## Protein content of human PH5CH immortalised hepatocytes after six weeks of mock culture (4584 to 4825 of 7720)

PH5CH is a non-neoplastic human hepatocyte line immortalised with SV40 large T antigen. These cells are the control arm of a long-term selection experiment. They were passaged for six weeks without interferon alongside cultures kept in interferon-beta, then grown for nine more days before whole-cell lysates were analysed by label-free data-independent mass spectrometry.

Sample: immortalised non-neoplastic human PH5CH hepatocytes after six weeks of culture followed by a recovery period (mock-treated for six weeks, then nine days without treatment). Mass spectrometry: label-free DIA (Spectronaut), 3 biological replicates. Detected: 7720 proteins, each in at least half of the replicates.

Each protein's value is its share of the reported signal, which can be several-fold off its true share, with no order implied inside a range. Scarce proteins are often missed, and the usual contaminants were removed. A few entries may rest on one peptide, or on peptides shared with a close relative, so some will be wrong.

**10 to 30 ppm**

| gene | accession |
| --- | --- |
| AASS | Q9UDR5 |
| ABCB8 | Q9NUT2 |
| ABL2 | P42684 |
| ABLIM1 | O14639 |
| ACAA1 | P09110 |
| ADAM17 | P78536 |
| AGO1 | Q9UL18 |
| AHCYL1 | O43865 |
| AKT3 | Q9Y243 |
| ALKBH6 | Q3KRA9 |
| AMMECR1 | Q9Y4X0 |
| ANTXR1 | Q9H6X2 |
| AP5Z1 | O43299 |
| APPL1 | Q9UKG1 |
| ARHGAP11A | Q6P4F7 |
| ARMT1 | Q9H993 |
| ARPP19 | P56211 |
| ARRDC1 | Q8N5I2 |
| ATG101 | Q9BSB4 |
| ATG5 | Q9H1Y0 |
| ATP5MK | Q96IX5 |
| AVEN | Q9NQS1 |
| B4GALT7 | Q9UBV7 |
| BAZ2A | Q9UIF9 |
| BCAR3 | O75815 |
| BCL2L12 | Q9HB09 |
| BECN1 | Q14457 |
| BMP2K | Q9NSY1 |
| BRD8 | Q9H0E9 |
| BTN2A1 | Q7KYR7 |
| C1orf174 | Q8IYL3 |
| C1orf43 | Q9BWL3 |
| CAB39 | Q9Y376 |
| CASKIN2 | Q8WXE0 |
| CBLL1 | Q75N03 |
| CC2D1B | Q5T0F9 |
| CCDC59 | Q9P031 |
| CCDC80 | Q76M96 |
| CCDC9B | Q6ZUT6 |
| CDCA7L | Q96GN5 |
| CDK13 | Q14004 |
| CENPB | P07199 |
| CIAO3 | Q9H6Q4 |
| CLMN | Q96JQ2 |
| CMAS | Q8NFW8 |
| COA3 | Q9Y2R0 |
| COCH | O43405 |
| COG3 | Q96JB2 |
| COL11A1 | P12107 |
| COQ8A | Q8NI60 |
| CSNK1G1 | Q9HCP0 |
| CTU1 | Q7Z7A3 |
| CWC25 | Q9NXE8 |
| DDX11L8 | A8MPP1 |
| DERPC | P0CG12 |
| DMXL2 | Q8TDJ6 |
| DNAJC19 | Q96DA6 |
| DNAJC21 | Q5F1R6 |
| EARS2 | Q5JPH6 |
| EDEM3 | Q9BZQ6 |
| EDRF1 | Q3B7T1 |
| EFNB1 | P98172 |
| EHMT2 | Q96KQ7 |
| EIF4EBP1 | Q13541 |
| ELMOD2 | Q8IZ81 |
| ENDOG | Q14249 |
| EPN2 | O95208 |
| ESPL1 | Q14674 |
| EXOC6 | Q8TAG9 |
| EXTL2 | Q9UBQ6 |
| FAM162A | Q96A26 |
| FASTKD2 | Q9NYY8 |
| FAT1 | Q14517 |
| FBXO22 | Q8NEZ5 |
| FLVCR1 | Q9Y5Y0 |
| FOCAD | Q5VW36 |
| FRMD6 | Q96NE9 |
| FTH1 | P02794 |
| FTSJ1 | Q9UET6 |
| GALE | Q14376 |
| GDAP1 | Q8TB36 |
| GDE1 | Q9NZC3 |
| GDPD1 | Q8N9F7 |
| GEN1 | Q17RS7 |
| GGA1 | Q9UJY5 |
| GLT8D1 | Q68CQ7 |
| GOLGA4 | Q13439 |
| GOLGA6L6/GOLGA6L22/GOLGA6L24/… | A8MZA4 |
| GPATCH1 | Q9BRR8 |
| GRB10 | Q13322 |
| GRN | P28799 |
| HAUS4 | Q9H6D7 |
| HAUS5 | O94927 |
| HDDC2 | Q7Z4H3 |
| HDHD2 | Q9H0R4 |
| HMGN1 | P05114 |
| IFRD1 | O00458 |
| INTS10 | Q9NVR2 |
| INTS6 | Q9UL03 |
| INTS9 | Q9NV88 |
| ISG20L2 | Q9H9L3 |
| ISOC2 | Q96AB3 |
| KAT7 | O95251 |
| KIF1B | O60333 |
| KIF20B | Q96Q89 |
| KIFAP3 | Q92845 |
| KIRREL1 | Q96J84 |
| KNOP1 | Q1ED39 |
| LIG4 | P49917 |
| LIPA | P38571 |
| LLGL1 | Q15334 |
| LLPH | Q9BRT6 |
| LPCAT4 | Q643R3 |
| LRR1 | Q96L50 |
| LZTS2 | Q9BRK4 |
| MAP2K7 | O14733 |
| MDN1 | Q9NU22 |
| MDP1 | Q86V88 |
| MECP2 | P51608 |
| MEF2D | Q14814 |
| MEN1 | O00255 |
| METTL26 | Q96S19 |
| MICOS10 | Q5TGZ0 |
| MICU1 | Q9BPX6 |
| MORC3 | Q14149 |
| MPI | P34949 |
| MPRIP | Q6WCQ1 |
| MTFR1 | Q15390 |
| MTMR2 | Q13614 |
| NAGLU | P54802 |
| NAPRT | Q6XQN6 |
| NEPRO | Q6NW34 |
| NFKB1 | P19838 |
| NMI | Q13287 |
| NOPCHAP1 | Q8N5I9 |
| NTAN1 | Q96AB6 |
| NUDT19 | A8MXV4 |
| OARD1 | Q9Y530 |
| PAAT | Q9H8K7 |
| PABPC5 | Q96DU9 |
| PANK2 | Q9BZ23 |
| PARP12 | Q9H0J9 |
| PAXBP1 | Q9Y5B6 |
| PCCA | P05165 |
| PCIF1 | Q9H4Z3 |
| PCLAF | Q15004 |
| PDPK1 | O15530 |
| PEX3 | P56589 |
| PFKFB2 | O60825 |
| PGS1 | Q32NB8 |
| PHKG2 | P15735 |
| PHLDB1 | Q86UU1 |
| PHRF1 | Q9P1Y6 |
| PLXNA1 | Q9UIW2 |
| PNKP | Q96T60 |
| POGK | Q9P215 |
| POLE4 | Q9NR33 |
| POLR1F | Q3B726 |
| PPIL2 | Q13356 |
| PPOX | P50336 |
| PPP6R1 | Q9UPN7 |
| PPT2 | Q9UMR5 |
| PREX2 | Q70Z35 |
| PRTFDC1 | Q9NRG1 |
| PUS3 | Q9BZE2 |
| RAB24 | Q969Q5 |
| RAC3 | P60763 |
| RAI1 | Q7Z5J4 |
| RALB | P11234 |
| RALGAPB | Q86X10 |
| RBM38 | Q9H0Z9 |
| RBMX2 | Q9Y388 |
| RCC1L | Q96I51 |
| RERE | Q9P2R6 |
| RFTN1 | Q14699 |
| RIOX2 | Q8IUF8 |
| RLIG1 | Q8N999 |
| RNF213 | Q63HN8 |
| S1PR3 | Q99500 |
| SAC3D1 | A6NKF1 |
| SDF2L1 | Q9HCN8 |
| SDSL | Q96GA7 |
| SEC14L1 | Q92503 |
| SELENOH | Q8IZQ5 |
| SERPINF1 | P36955 |
| SGF29 | Q96ES7 |
| SLC12A7 | Q9Y666 |
| SLC7A6OS | Q96CW6 |
| SMARCD3 | Q6STE5 |
| SNX7 | Q9UNH6 |
| SNX9 | Q9Y5X1 |
| SORCS3 | Q9UPU3 |
| SORT1 | Q99523 |
| SPAST | Q9UBP0 |
| SPRYD4 | Q8WW59 |
| STK39 | Q9UEW8 |
| STX12 | Q86Y82 |
| STX16 | O14662 |
| SUMF1 | Q8NBK3 |
| SYDE1 | Q6ZW31 |
| SYF2 | O95926 |
| SYNRG | Q9UMZ2 |
| TAB2 | Q9NYJ8 |
| TAGLN | Q01995 |
| TAOK3 | Q9H2K8 |
| TAP2 | Q03519 |
| TASOR | Q9UK61 |
| TASOR2 | Q5VWN6 |
| TBC1D22A | Q8WUA7 |
| TBC1D5 | Q92609 |
| TDRKH | Q9Y2W6 |
| TMX4 | Q9H1E5 |
| TOMM40 | O96008 |
| TRIM21 | P19474 |
| TRIM24 | O15164 |
| TRIM41 | Q8WV44 |
| TRIP11 | Q15643 |
| TRMT61B | Q9BVS5 |
| TRUB2 | O95900 |
| TSC22D4 | Q9Y3Q8 |
| TTC19 | Q6DKK2 |
| TTK | P33981 |
| TUBGCP6 | Q96RT7 |
| UAP1L1 | Q3KQV9 |
| UBAC1 | Q9BSL1 |
| UBR1 | Q8IWV7 |
| UBXN6 | Q9BZV1 |
| UQCC1 | Q9NVA1 |
| UTP11 | Q9Y3A2 |
| UTP6 | Q9NYH9 |
| UXS1 | Q8NBZ7 |
| VKORC1 | Q9BQB6 |
| VPS33B | Q9H267 |
| WDR26 | Q9H7D7 |
| WNK4 | Q96J92 |
| WWTR1 | Q9GZV5 |
| YIF1B | Q5BJH7 |
| ZC3H18 | Q86VM9 |
| ZFTRAF1 | P0DTL6 |
| ZFYVE1 | Q9HBF4 |
| ZNF512 | Q96ME7 |
| ZNRF2 | Q8NHG8 |